# RAB18 (Dehydrin Rab18) in Arabidopsis thaliana

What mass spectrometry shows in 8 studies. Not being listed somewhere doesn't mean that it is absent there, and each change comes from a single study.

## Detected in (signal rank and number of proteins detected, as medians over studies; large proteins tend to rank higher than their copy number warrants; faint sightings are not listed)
- dry seed | rank 86 of 2800 (1 study)
- seed | rank 260 of 4400 (2 studies, 20 to 510)
- leaf | rank 1500 of 4300 (1 study)
- leaf epidermis | rank 2100 of 3700 (1 study)

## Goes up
- roots of Arabidopsis thaliana Col-0 seedlings; 300 mM mannitol vs control, 6 h: quantified only in mannitol 6 h (n=4)
- Arabidopsis thaliana plants; carbon starvation vs control with carbon, in atg8 nine-gene mutant: 14× (n=4)

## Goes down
- 3-day-old Arabidopsis thaliana seedlings; heterozygous uS10c deletion vs wild type: 4.4× (n=3)